MNS2 – Mannosyl-oligosaccharide 1,2-alpha-mannosidase MNS2 in Arabidopsis thaliana

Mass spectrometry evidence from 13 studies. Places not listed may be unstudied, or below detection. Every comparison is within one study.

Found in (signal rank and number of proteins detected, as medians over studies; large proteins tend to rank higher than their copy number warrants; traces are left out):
  shoot | no. 2100 of 5300 (2 studies, 1400 to 2700)
  root | no. 2400 of 7100 (4 studies, 1600 to 5100)
  seedling | no. 3000 of 6000 (4 studies, 2000 to 4200)
  whole plant | no. 4200 of 10000 (1 study)
  seed | no. 4800 of 7800 (1 study)

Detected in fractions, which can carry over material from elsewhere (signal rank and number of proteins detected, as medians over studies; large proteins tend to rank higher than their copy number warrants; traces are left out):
  root, plasma membrane | no. 870 of 4800 (1 study)

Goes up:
  pNHP2 line vs wild type [leaves of 28-day-old Arabidopsis thaliana plants]: 1.8× (n=3)
  nitrogen starvation vs control with nitrogen, in atg8 nine-gene mutant [Arabidopsis thaliana plants]: 2× (n=4)